== Protein abundance in mouse embryonic stem cells with degron-tagged Pumilio proteins, DMSO control (1 to 391 of 8223) ==

Mouse embryonic stem cells were kept in naive-pluripotency conditions, with LIF plus the two kinase inhibitors known as 2i. In these cells the RNA-binding proteins Pum1 and Pum2 carry degron tags, so small-molecule degraders can remove them within hours. This sample received only the DMSO vehicle for 10 hours and serves as the untreated reference.

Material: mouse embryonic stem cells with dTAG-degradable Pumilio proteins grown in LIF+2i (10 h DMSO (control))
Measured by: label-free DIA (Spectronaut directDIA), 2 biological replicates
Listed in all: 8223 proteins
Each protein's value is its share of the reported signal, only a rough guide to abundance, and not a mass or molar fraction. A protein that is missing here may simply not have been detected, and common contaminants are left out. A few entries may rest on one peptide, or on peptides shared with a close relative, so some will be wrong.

Histone H2B type 1-H (H2bc9/H2bc4): 2.6%; Histone H4 (H4c1): 1.8%; Histone H2A type 1-B (H2ac4/H2ac6/H2ac7/…): 1.6%; Histone H3.2 (H3c2): 1.6%; Actin, cytoplasmic 1 (Actb): 0.87%; Histone H1.3 (H1-3): 0.85%; Tubulin alpha-1B chain (Tuba1b): 0.81%; Heat shock protein HSP 90-beta (Hsp90ab1): 0.74%; Glyceraldehyde-3-phosphate dehydrogenase (Gapdh): 0.62%; Heat shock cognate 71 kDa protein (Hspa8): 0.61%; Pyruvate kinase PKM (Pkm): 0.47%; Tubulin beta-4B chain (Tubb4b): 0.45%; Elongation factor 1-alpha 1 (Eef1a1): 0.43%; Nucleolin (Ncl): 0.41%.
Eukaryotic initiation factor 4A-I (Eif4a1): 0.39%; Heat shock protein HSP 90-alpha (Hsp90aa1): 0.38%; Histone H1.5 (H1-5): 0.37%; Peroxiredoxin-1 (Prdx1): 0.36%; Nucleophosmin (Npm1): 0.35%; 14-3-3 protein beta/alpha (Ywhab): 0.33%; Peptidyl-prolyl cis-trans isomerase A (Ppia): 0.32%; Large ribosomal subunit protein eL30 (Rpl30): 0.31%; Small ribosomal subunit protein uS13 (Rps18): 0.3%; Large ribosomal subunit protein eL6 (Rpl6): 0.3%; 10 kDa heat shock protein, mitochondrial (Hspe1): 0.3%; ATP synthase F(1) complex subunit alpha, mitochondrial (Atp5f1a): 0.3%; Small ribosomal subunit protein eS25 (Rps25): 0.29%; Small ribosomal subunit protein RACK1 (Rack1): 0.28%.
ATP synthase F(1) complex catalytic subunit beta, mitochondrial (Atp5f1b): 0.28%; GTP-binding nuclear protein Ran (Ran): 0.28%; Small ribosomal subunit protein uS2 (Rpsa): 0.27%; Large ribosomal subunit protein eL27 (Rpl27): 0.26%; Tubulin beta-5 chain (Tubb5): 0.26%; Large ribosomal subunit protein P2 (Rplp2): 0.25%; 60 kDa heat shock protein, mitochondrial (Hspd1): 0.25%; Heterogeneous nuclear ribonucleoprotein U (Hnrnpu): 0.25%; Creatine kinase B-type (Ckb): 0.25%; Large ribosomal subunit protein uL15 (Rpl27a): 0.25%; Large ribosomal subunit protein eL14 (Rpl14): 0.24%; Small ribosomal subunit protein uS3 (Rps3): 0.24%; Large ribosomal subunit protein eL13 (Rpl13): 0.23%; Tubulin beta-2A chain (Tubb2a): 0.23%.
Probable ATP-dependent RNA helicase DDX5 (Ddx5): 0.23%; Large ribosomal subunit protein uL11 (Rpl12): 0.23%; Macrophage migration inhibitory factor (Mif): 0.23%; Non-selective voltage-gated ion channel VDAC1 (Vdac1): 0.23%; Eukaryotic initiation factor 4A-II (Eif4a2): 0.23%; Small ribosomal subunit protein uS4 (Rps9): 0.22%; Large ribosomal subunit protein uL5 (Rpl11): 0.22%; Heterogeneous nuclear ribonucleoprotein A3 (Hnrnpa3): 0.22%; Nucleoside diphosphate kinase B (Nme2): 0.22%; Heat shock protein beta-1 (Hspb1): 0.21%; Large ribosomal subunit protein uL2 (Rpl8): 0.21%; Ubiquitin-ribosomal protein eS31 fusion protein (Rps27a): 0.21%; Large ribosomal subunit protein eL22 (Rpl22): 0.21%; Small ribosomal subunit protein eS4 (Rps4x): 0.21%.
Small ribosomal subunit protein uS15 (Rps13): 0.21%; Small ribosomal subunit protein eS8 (Rps8): 0.21%; Transcription intermediary factor 1-beta (Trim28): 0.21%; Heterogeneous nuclear ribonucleoproteins A2/B1 (Hnrnpa2b1): 0.2%; Prothymosin alpha (Ptma): 0.2%; Small ribosomal subunit protein eS1 (Rps3a): 0.2%; Alpha-enolase (Eno1): 0.2%; ADP/ATP translocase 2 (Slc25a5): 0.2%; Elongation factor 2 (Eef2): 0.2%; Small ribosomal subunit protein uS11 (Rps14): 0.19%; Heterogeneous nuclear ribonucleoproteins C1/C2 (Hnrnpc): 0.19%; Small ribosomal subunit protein uS8 (Rps15a): 0.19%; Large ribosomal subunit protein uL4 (Rpl4): 0.19%; Heterogeneous nuclear ribonucleoprotein K (Hnrnpk): 0.19%.
Heterogeneous nuclear ribonucleoprotein A1 (Hnrnpa1): 0.19%; Large ribosomal subunit protein P1 (Rplp1): 0.19%; Protein SET (Set): 0.19%; Malate dehydrogenase, mitochondrial (Mdh2): 0.19%; Large ribosomal subunit protein eL18 (Rpl18): 0.19%; Large ribosomal subunit protein uL24 (Rpl26): 0.19%; Small ribosomal subunit protein uS5 (Rps2): 0.18%; Poly(rC)-binding protein 2 (Pcbp2): 0.18%; Small ribosomal subunit protein uS10 (Rps20): 0.18%; Small ribosomal subunit protein eS6 (Rps6): 0.18%; Small ribosomal subunit protein eS7 (Rps7): 0.18%; Small ribosomal subunit protein eS10 (Rps10): 0.18%; Transketolase (Tkt): 0.18%; Fructose-bisphosphate aldolase A (Aldoa): 0.18%.
Small ribosomal subunit protein eS12 (Rps12): 0.18%; Polyadenylate-binding protein 1 (Pabpc1): 0.17%; Heterogeneous nuclear ribonucleoprotein A/B (Hnrnpab): 0.17%; Actin, cytoplasmic 2 (Actg1): 0.17%; L-lactate dehydrogenase A chain (Ldha): 0.16%; Large ribosomal subunit protein uL3 (Rpl3): 0.16%; Large ribosomal subunit protein uL14 (Rpl23): 0.16%; Large ribosomal subunit protein eL31 (Rpl31): 0.16%; Histone H1.1 (H1-1): 0.16%; Large ribosomal subunit protein eL24 (Rpl24): 0.16%; Small ribosomal subunit protein uS9 (Rps16): 0.16%; Large ribosomal subunit protein uL1 (Rpl10a): 0.16%; Large ribosomal subunit protein eL8 (Rpl7a): 0.16%; Poly(rC)-binding protein 1 (Pcbp1): 0.16%.
Endoplasmin (Hsp90b1): 0.15%; Large ribosomal subunit protein uL10 (Rplp0): 0.15%; Superoxide dismutase [Cu-Zn] (Sod1): 0.15%; Elongation factor 1-gamma (Eef1g): 0.15%; Beta-actin-like protein 2 (Actbl2): 0.15%; Histone H1.4 (H1-4): 0.15%; 116 kDa U5 small nuclear ribonucleoprotein component (Eftud2): 0.15%; Large ribosomal subunit protein uL18 (Rpl5): 0.15%; Small ribosomal subunit protein eS21 (Rps21): 0.15%; Large ribosomal subunit protein eL15 (Rpl15): 0.15%; Tubulin beta-4A chain (Tubb4a): 0.14%; Small ribosomal subunit protein eS19 (Rps19): 0.14%; Serine/arginine-rich splicing factor 3 (Srsf3): 0.14%; Histone H1.2 (H1-2): 0.14%.
Heterogeneous nuclear ribonucleoprotein D-like (Hnrnpdl): 0.14%; Heterogeneous nuclear ribonucleoprotein H (Hnrnph1): 0.14%; Calreticulin (Calr): 0.14%; Large ribosomal subunit protein uL30 (Rpl7): 0.14%; Profilin-1 (Pfn1): 0.14%; Heterogeneous nuclear ribonucleoprotein D0 (Hnrnpd): 0.14%; Spliceosome RNA helicase Ddx39b (Ddx39b): 0.14%; Small ribosomal subunit protein uS17 (Rps11): 0.14%; Large ribosomal subunit protein eL33 (Rpl35a): 0.14%; Elongation factor 1-beta (Eef1b): 0.13%; Large ribosomal subunit protein uL22 (Rpl17): 0.13%; Solute carrier family 25 member 3 (Slc25a3): 0.13%; Stress-70 protein, mitochondrial (Hspa9): 0.13%; Cofilin-1 (Cfl1): 0.13%.
Small ribosomal subunit protein eS26 (Rps26): 0.13%; Large ribosomal subunit protein uL29 (Rpl35): 0.13%; Large ribosomal subunit protein uL6 (Rpl9): 0.13%; High mobility group protein B2 (Hmgb2): 0.13%; Large ribosomal subunit protein uL13 (Rpl13a): 0.13%; Large ribosomal subunit protein eL34 (Rpl34): 0.13%; Small ribosomal subunit protein uS12 (Rps23): 0.13%; Actin, alpha skeletal muscle (Acta1): 0.12%; 14-3-3 protein epsilon (Ywhae): 0.12%; Large ribosomal subunit protein eL19 (Rpl19): 0.12%; Histone H2A.Z (H2az1/H2az2): 0.12%; Large ribosomal subunit protein eL36 (Rpl36): 0.12%; Large ribosomal subunit protein eL21 (Rpl21): 0.12%; Ubiquitin-like FUBI-ribosomal protein eS30 fusion protein (Fau): 0.12%.
Small ribosomal subunit protein uS7 (Rps5): 0.12%; Gamma-aminobutyric acid receptor-associated protein-like 2 (Gabarapl2): 0.12%; Endoplasmic reticulum chaperone BiP (Hspa5): 0.12%; Prohibitin 1 (Phb1): 0.12%; Nck-associated protein 1 (Nckap1): 0.12%; Large ribosomal subunit protein uL16-like (Rpl10l): 0.12%; Large ribosomal subunit protein eL29 (Rpl29): 0.12%; Nuclear pore complex protein Nup85 (Nup85): 0.12%; Asparagine synthetase [glutamine-hydrolyzing] (Asns): 0.12%; Large ribosomal subunit protein eL28 (Rpl28): 0.11%; Lamin-B1 (Lmnb1): 0.11%; Eukaryotic translation initiation factor 5A-1 (Eif5a): 0.11%; ATP-dependent RNA helicase DDX3X (Ddx3x): 0.11%; 14-3-3 protein zeta/delta (Ywhaz): 0.11%.
Aspartate aminotransferase, mitochondrial (Got2): 0.11%; Elongation factor 1-delta (Eef1d): 0.11%; Small nuclear ribonucleoprotein Sm D3 (Snrpd3): 0.11%; Heterogeneous nuclear ribonucleoprotein F (Hnrnpf): 0.11%; Peroxiredoxin-6 (Prdx6): 0.11%; Small ribosomal subunit protein eS27-like (Rps27l): 0.11%; Histone-binding protein RBBP4 (Rbbp4): 0.11%; T-complex protein 1 subunit theta (Cct8): 0.1%; Prostaglandin E synthase 3 (Ptges3): 0.1%; Glutathione S-transferase A4 (Gsta4): 0.1%; Leucine-rich repeat-containing protein 59 (Lrrc59): 0.1%; Protein disulfide-isomerase A3 (Pdia3): 0.1%; Large ribosomal subunit protein eL43 (Rpl37a): 0.099%; Inosine-5'-monophosphate dehydrogenase 2 (Impdh2): 0.098%.
Nascent polypeptide-associated complex subunit alpha, muscle-specific form (Naca): 0.098%; Large ribosomal subunit protein uL23 (Rpl23a): 0.094%; Lamina-associated polypeptide 2, isoforms alpha/zeta (Tmpo): 0.093%; DNA replication licensing factor MCM6 (Mcm6): 0.093%; SERPINE1 mRNA-binding protein 1 (Serbp1): 0.093%; Small ribosomal subunit protein eS17 (Rps17): 0.093%; T-complex protein 1 subunit alpha (Tcp1): 0.093%; Phosphoglycerate mutase 1 (Pgam1): 0.092%; RNA-binding motif protein, X chromosome (Rbmx): 0.091%; T-complex protein 1 subunit epsilon (Cct5): 0.091%; Heat shock 70 kDa protein 4 (Hspa4): 0.09%; Calmodulin-1 (Calm1/Calm2/Calm3): 0.09%; Serine/arginine-rich splicing factor 7 (Srsf7): 0.089%; 14-3-3 protein gamma (Ywhag): 0.089%.
T-complex protein 1 subunit zeta (Cct6a): 0.087%; Large ribosomal subunit protein eL32 (Rpl32): 0.087%; Serine/arginine-rich splicing factor 1 (Srsf1): 0.087%; Phosphoglycerate kinase 1 (Pgk1): 0.087%; Proliferating cell nuclear antigen (Pcna): 0.086%; Pyruvate dehydrogenase E1 component subunit alpha, somatic form, mitochondrial (Pdha1): 0.085%; Small ribosomal subunit protein eS24 (Rps24): 0.085%; Translationally-controlled tumor protein (Tpt1): 0.084%; DNA replication licensing factor MCM5 (Mcm5): 0.084%; RNA-binding protein FUS (Fus): 0.083%; Prohibitin-2 (Phb2): 0.083%; Protein disulfide-isomerase A6 (Pdia6): 0.083%; Large ribosomal subunit protein eL42 (Rpl36a): 0.083%; Nucleosome assembly protein 1-like 1 (Nap1l1): 0.083%.
Nuclear autoantigenic sperm protein (Nasp): 0.082%; Glutathione S-transferase omega-1 (Gsto1): 0.082%; rRNA 2'-O-methyltransferase fibrillarin (Fbl): 0.082%; Thioredoxin (Txn): 0.082%; T-complex protein 1 subunit gamma (Cct3): 0.082%; Cytosol aminopeptidase (Lap3): 0.081%; Heterogeneous nuclear ribonucleoprotein L (Hnrnpl): 0.081%; Calcyclin-binding protein (Cacybp): 0.081%; Acidic leucine-rich nuclear phosphoprotein 32 family member A (Anp32a): 0.081%; Heterogeneous nuclear ribonucleoprotein M (Hnrnpm): 0.08%; Protein RCC2 (Rcc2): 0.08%; Serine/arginine-rich splicing factor 2 (Srsf2): 0.079%; Aldo-keto reductase family 1 member B1 (Akr1b1): 0.079%; Importin subunit alpha-1 (Kpna2): 0.079%.
T-complex protein 1 subunit beta (Cct2): 0.078%; Non-selective voltage-gated ion channel VDAC2 (Vdac2): 0.078%; Stress-induced-phosphoprotein 1 (Stip1): 0.076%; ATP synthase peripheral stalk subunit OSCP, mitochondrial (Atp5po): 0.075%; Transitional endoplasmic reticulum ATPase (Vcp): 0.075%; Core histone macro-H2A.1 (Macroh2a1): 0.074%; Citrate synthase, mitochondrial (Cs): 0.074%; L-threonine 3-dehydrogenase, mitochondrial (Tdh): 0.074%; Hyaluronan synthase 1 (Has1): 0.074%; Aspartate aminotransferase, cytoplasmic (Got1): 0.074%; Proliferation-associated protein 2G4 (Pa2g4): 0.074%; Tropomyosin alpha-3 chain (Tpm3): 0.073%; Serine/arginine-rich splicing factor 4 (Srsf4): 0.073%; Nucleolar RNA helicase 2 (Ddx21): 0.073%.
DNA replication licensing factor MCM3 (Mcm3): 0.073%; Adenosylhomocysteinase (Ahcy): 0.073%; T-complex protein 1 subunit delta (Cct4): 0.072%; Peptidyl-prolyl cis-trans isomerase FKBP4 (Fkbp4): 0.072%; Importin subunit beta-1 (Kpnb1): 0.071%; ATP synthase F(1) complex subunit gamma, mitochondrial (Atp5f1c): 0.071%; Splicing factor, proline- and glutamine-rich (Sfpq): 0.071%; Large ribosomal subunit protein eL20 (Rpl18a): 0.071%; Small ribosomal subunit protein eS28 (Rps28): 0.071%; Myb-binding protein 1A (Mybbp1a): 0.07%; NHP2-like protein 1 (Snu13): 0.069%; Coiled-coil-helix-coiled-coil-helix domain-containing protein 2 (Chchd2): 0.069%; Peptidyl-prolyl cis-trans isomerase FKBP3 (Fkbp3): 0.068%; ATPase GET3 (Get3): 0.068%.
Importin-5 (Ipo5): 0.068%; Alanine--tRNA ligase, cytoplasmic (Aars1): 0.068%; Polypyrimidine tract-binding protein 1 (Ptbp1): 0.068%; Calnexin (Canx): 0.068%; Cytosolic non-specific dipeptidase (Cndp2): 0.068%; Ubiquitin-like modifier-activating enzyme 1 (Uba1): 0.067%; DNA topoisomerase 2-alpha (Top2a): 0.067%; Ran-specific GTPase-activating protein (Ranbp1): 0.067%; Proteasome subunit alpha type-4 (Psma4): 0.066%; Bifunctional phosphoribosylaminoimidazole carboxylase/phosphoribosylaminoimidazole succinocarboxamide synthetase (Paics): 0.066%; SAP domain-containing ribonucleoprotein (Sarnp): 0.066%; ELAV-like protein 1 (Elavl1): 0.066%; T-complex protein 1 subunit eta (Cct7): 0.065%; Thymosin beta-10 (Tmsb10): 0.065%.
Radixin (Rdx): 0.065%; DNA replication licensing factor MCM2 (Mcm2): 0.064%; Uridine phosphorylase 1 (Upp1): 0.064%; Sodium/potassium-transporting ATPase subunit alpha-2 (Atp1a2): 0.064%; Pre-mRNA-processing factor 19 (Prpf19): 0.063%; 14-3-3 protein theta (Ywhaq): 0.063%; Far upstream element-binding protein 1 (Fubp1): 0.062%; Acidic leucine-rich nuclear phosphoprotein 32 family member B (Anp32b): 0.062%; DNA mismatch repair protein Msh6 (Msh6): 0.062%; Heterogeneous nuclear ribonucleoprotein A0 (Hnrnpa0): 0.062%; Polyadenylate-binding protein 2 (Pabpn1): 0.062%; Fascin (Fscn1): 0.061%; Peroxiredoxin-2 (Prdx2): 0.061%; Clathrin heavy chain 1 (Cltc): 0.061%.
Ubiquitin-conjugating enzyme E2 variant 1 (Ube2v1): 0.061%; Non-POU domain-containing octamer-binding protein (Nono): 0.061%; Isocitrate dehydrogenase [NADP] cytoplasmic (Idh1): 0.061%; Prosaposin (Psap): 0.061%; Tyrosine-protein kinase BAZ1B (Baz1b): 0.061%; U2 small nuclear ribonucleoprotein A' (Snrpa1): 0.061%; Insulin-like growth factor 2 mRNA-binding protein 1 (Igf2bp1): 0.06%; Y-box-binding protein 1 (Ybx1): 0.06%; Rab GDP dissociation inhibitor beta (Gdi2): 0.06%; DNA replication licensing factor MCM4 (Mcm4): 0.059%; Isocitrate dehydrogenase [NADP], mitochondrial (Idh2): 0.059%; Rho GDP-dissociation inhibitor 1 (Arhgdia): 0.059%; Nucleolar protein 56 (Nop56): 0.059%; Transformer-2 protein homolog beta (Tra2b): 0.058%.
Protein disulfide-isomerase (P4hb): 0.058%; C-1-tetrahydrofolate synthase, cytoplasmic (Mthfd1): 0.058%; Small nuclear ribonucleoprotein Sm D2 (Snrpd2): 0.058%; Large ribosomal subunit protein eL38 (Rpl38): 0.058%; Parkinson disease protein 7 homolog (Park7): 0.058%; Serine hydroxymethyltransferase, mitochondrial (Shmt2): 0.058%; Eukaryotic translation initiation factor 2 subunit 1 (Eif2s1): 0.057%; Trifunctional purine biosynthetic protein adenosine-3 (Gart): 0.057%; Heat shock-related 70 kDa protein 2 (Hspa2): 0.057%; ATP-dependent RNA helicase A (Dhx9): 0.057%; 26S proteasome regulatory subunit 6B (Psmc4): 0.057%; Tubulin alpha-3 chain (Tuba3a): 0.056%; Peptidyl-prolyl cis-trans isomerase B (Ppib): 0.056%; TAR DNA-binding protein 43 (Tardbp): 0.055%.
A-kinase anchor protein 12 (Akap12): 0.055%; Adenylyltransferase and sulfurtransferase MOCS3 (Mocs3): 0.055%; Calponin-3 (Cnn3): 0.055%; Small nuclear ribonucleoprotein-associated protein B (Snrpb): 0.055%; Elongin-B (Elob): 0.055%; Chromobox protein homolog 3 (Cbx3): 0.055%; Cytochrome c, somatic (Cycs): 0.055%; Transaldolase (Taldo1): 0.055%; DNA mismatch repair protein Msh2 (Msh2): 0.055%; Sodium/potassium-transporting ATPase subunit alpha-1 (Atp1a1): 0.055%; Barrier-to-autointegration factor (Banf1): 0.055%; Medium-chain specific acyl-CoA dehydrogenase, mitochondrial (Acadm): 0.054%; Ribosomal L1 domain-containing protein 1 (Rsl1d1): 0.054%; Eukaryotic initiation factor 4A-III (Eif4a3): 0.054%.
Splicing factor 3B subunit 1 (Sf3b1): 0.054%; Annexin A7 (Anxa7): 0.054%; Alpha-actinin-1 (Actn1): 0.053%; Ras GTPase-activating protein-binding protein 1 (G3bp1): 0.053%; Eukaryotic translation initiation factor 2 subunit 2 (Eif2s2): 0.053%; GTPase Era, mitochondrial (Eral1): 0.053%; Dolichyl-diphosphooligosaccharide--protein glycosyltransferase 48 kDa subunit (Ddost): 0.053%; RNA-binding protein Raly (Raly): 0.052%; Fatty acid-binding protein, heart (Fabp3): 0.052%; ATP synthase F(0) complex subunit g, mitochondrial (Atp5mg): 0.052%; Ubiquitin-conjugating enzyme E2 N (Ube2n): 0.052%; Stathmin (Stmn1): 0.052%; Complement component 1 Q subcomponent-binding protein, mitochondrial (C1qbp): 0.052%; Hsc70-interacting protein (St13): 0.051%.
DNA replication licensing factor MCM7 (Mcm7): 0.051%; Alkaline phosphatase, tissue-nonspecific isozyme (Alpl): 0.051%; Dolichyl-diphosphooligosaccharide--protein glycosyltransferase subunit 1 (Rpn1): 0.051%; Malate dehydrogenase, cytoplasmic (Mdh1): 0.051%; Superoxide dismutase [Mn], mitochondrial (Sod2): 0.051%; Guanine nucleotide-binding protein G(I)/G(S)/G(T) subunit beta-2 (Gnb2): 0.051%; RNA-binding protein 3 (Rbm3): 0.051%; Actin, aortic smooth muscle (Acta2/Actg2): 0.05%; Gamma-enolase (Eno2): 0.05%; Proteasome subunit beta type-6 (Psmb6): 0.049%; Serine/arginine repetitive matrix protein 2 (Srrm2): 0.049%; Heterogeneous nuclear ribonucleoprotein Q (Syncrip): 0.049%; S-phase kinase-associated protein 1 (Skp1): 0.049%; Septin-1 (Septin1): 0.049%.
Matrin-3 (Matr3): 0.049%; Aldehyde dehydrogenase, mitochondrial (Aldh2): 0.049%; ATP synthase F(0) complex subunit f, mitochondrial (Atp5mf): 0.048%; FACT complex subunit SPT16 (Supt16h): 0.048%; Glucose-6-phosphate isomerase (Gpi): 0.048%; Isoleucine--tRNA ligase, cytoplasmic (Iars1): 0.048%; Lysine--tRNA ligase (Kars1): 0.048%; DNA damage-binding protein 1 (Ddb1): 0.048%; 28S rRNA (cytosine-C(5))-methyltransferase (Nop2): 0.048%; 26S proteasome regulatory subunit 4 (Psmc1): 0.048%; Small ribosomal subunit protein uS14 (Rps29): 0.048%; 26S proteasome non-ATPase regulatory subunit 2 (Psmd2): 0.048%; Destrin (Dstn): 0.048%; Electron transfer flavoprotein subunit beta (Etfb): 0.048%.
Small ribosomal subunit protein uS19 (Rps15): 0.048%; Phosphatidylethanolamine-binding protein 1 (Pebp1): 0.047%; Histone deacetylase 1 (Hdac1): 0.047%; Electron transfer flavoprotein subunit alpha, mitochondrial (Etfa): 0.047%; ADP-ribosylation factor 1 (Arf1): 0.047%; Phosphoserine aminotransferase (Psat1): 0.047%; Hydroxyacyl-coenzyme A dehydrogenase, mitochondrial (Hadh): 0.047%; Cytochrome c oxidase subunit 4 isoform 1, mitochondrial (Cox4i1): 0.047%; Splicing factor U2AF 65 kDa subunit (U2af2): 0.047%; Ras-related protein Rab-7a (Rab7a): 0.046%; Inorganic pyrophosphatase (Ppa1): 0.046%; Glutamate dehydrogenase 1, mitochondrial (Glud1): 0.046%; Activated RNA polymerase II transcriptional coactivator p15 (Sub1): 0.046%; Eukaryotic translation initiation factor 3 subunit F (Eif3f): 0.045%.
Protein arginine N-methyltransferase 1 (Prmt1): 0.045%; Interleukin enhancer-binding factor 2 (Ilf2): 0.045%; Cytochrome c oxidase subunit 2 (Mtco2): 0.045%; Splicing factor 3B subunit 3 (Sf3b3): 0.045%; Nuclear pore complex protein Nup93 (Nup93): 0.045%; Uridine 5'-monophosphate synthase (Umps): 0.045%; Serine/arginine-rich splicing factor 6 (Srsf6): 0.045%; 3-ketoacyl-CoA thiolase, mitochondrial (Acaa2): 0.045%; Fatty acid-binding protein 5 (Fabp5): 0.044%; SWI/SNF-related matrix-associated actin-dependent regulator of chromatin subfamily A member 5 (Smarca5): 0.044%; Proteasome subunit alpha type-1 (Psma1): 0.044%; ATP synthase F(1) complex subunit delta, mitochondrial (Atp5f1d): 0.044%; Medium-chain acyl-CoA ligase ACSF2, mitochondrial (Acsf2): 0.044%; Serine/threonine-protein phosphatase 2A catalytic subunit alpha isoform (Ppp2ca): 0.044%.
DNA repair nuclease/redox regulator APEX1 (Apex1): 0.044%; S-adenosylmethionine synthase isoform type-2 (Mat2a): 0.043%; Haloacid dehalogenase-like hydrolase domain-containing 5 (Hdhd5): 0.043%; Non-selective voltage-gated ion channel VDAC3 (Vdac3): 0.043%; Mitochondrial import inner membrane translocase subunit Tim13 (Timm13): 0.043%; Phosphoribosylformylglycinamidine synthase (Pfas): 0.043%; Triosephosphate isomerase (Tpi1): 0.042%; Proteasome subunit alpha type-8 (Psma8): 0.042%; Eukaryotic translation initiation factor 2A (Eif2a): 0.042%; Mitochondrial import receptor subunit TOM22 homolog (Tomm22): 0.042%; LINE-1 type transposase domain-containing protein 1 (L1td1): 0.042%; High mobility group protein B1 (Hmgb1): 0.042%; Serine/threonine-protein phosphatase PP1-gamma catalytic subunit (Ppp1cc): 0.042%.

Histones, translation factors, actin, tubulins, chaperones, glycolytic enzymes and ribosomal proteins lead the list, as expected for whole proliferating cells. Creatine kinase B and macrophage migration inhibitory factor also rank highly, and both are abundant in embryonic stem cells.